# Homo sapiens AZIN2 (Antizyme inhibitor 2)

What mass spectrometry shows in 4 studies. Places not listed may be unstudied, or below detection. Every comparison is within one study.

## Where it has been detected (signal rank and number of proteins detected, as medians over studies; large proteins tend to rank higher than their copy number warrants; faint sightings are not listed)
- PLB-985 cells: rank 3600 of 5900 (1 study)

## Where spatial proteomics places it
- nucleus: NCI-H727 cells

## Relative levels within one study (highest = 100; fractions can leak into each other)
- MOLT-14 cells 100, MOLT-13 cells 87, RPMI-8402 cells 79, COG-LL-317 cells 72, down to COG-LL-356h cells 18

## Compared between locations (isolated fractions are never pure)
- nucleus vs cytosol, resting cells [Homo sapiens CD4+ T cells]: 12x higher (n=3)